# mca-3 – Calcium-transporting ATPase, Caenorhabditis elegans

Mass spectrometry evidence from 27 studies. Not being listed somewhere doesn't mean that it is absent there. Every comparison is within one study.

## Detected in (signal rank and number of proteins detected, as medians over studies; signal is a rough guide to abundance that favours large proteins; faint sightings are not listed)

- whole worm: no. 100 of 1400 (1 study)
- whole animal: no. 370 of 4300 (5 studies, 270 to 1300)
- young adult: no. 490 of 4900 (3 studies, 96 to 2900)
- whole organism: no. 580 of 4100 (6 studies, 400 to 1500)
- L4 larva: no. 400 of 1700 (1 study)
- whole body: no. 860 of 4700 (5 studies, 230 to 1100)
- gonad: no. 650 of 2500 (1 study)
- intestine: no. 660 of 2100 (1 study)
- dauer larva: no. 880 of 3100 (1 study)
- germline: no. 500 of 720 (1 study)
- larva: no. 1100 of 3300 (1 study)
- adult worm: no. 1000 of 2100 (1 study)
- embryo: no. 1100 of 1900 (1 study)

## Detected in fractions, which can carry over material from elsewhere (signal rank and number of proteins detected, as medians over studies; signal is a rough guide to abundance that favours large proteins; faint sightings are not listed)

- whole-animal lysate, insoluble fraction: no. 200 of 2700 (1 study)
- whole animal, insoluble fraction: no. 250 of 3900 (1 study)
- whole animal, polysomes: no. 340 of 2900 (1 study)
- whole-animal lysate, soluble fraction: no. 820 of 4000 (1 study)

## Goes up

- adult day 10 vs adult day 1, in single whole adult Caenorhabditis elegans worms: 1.6-fold (n=10)
- adult day 12 vs adult day 2, both control RNAi, in whole adult Caenorhabditis elegans worms fed E. coli HT115: 1.5-fold (n=5)

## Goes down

- added Sip1 vs no added chaperone, in soluble fraction of lysate from non-synchronized hsp-17 deletion Caenorhabditis elegans heated at 37 °C: 1.8-fold (n=4)
- added Sip1 vs no added chaperone, in insoluble fraction of lysate from non-synchronized hsp-17 deletion Caenorhabditis elegans heated at 37 °C: 2-fold (n=4)

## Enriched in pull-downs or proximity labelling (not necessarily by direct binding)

- anti-Lys48-linked polyubiquitin IP vs anti-FLAG control IP, in immunoprecipitates from wild-type Caenorhabditis elegans at day 5 of adulthood: 5.6-fold (n=3)

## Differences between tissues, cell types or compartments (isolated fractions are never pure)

- gonad vs intestine, tissue pooled from five worms, in Caenorhabditis elegans: 1.8-fold lower (n=4)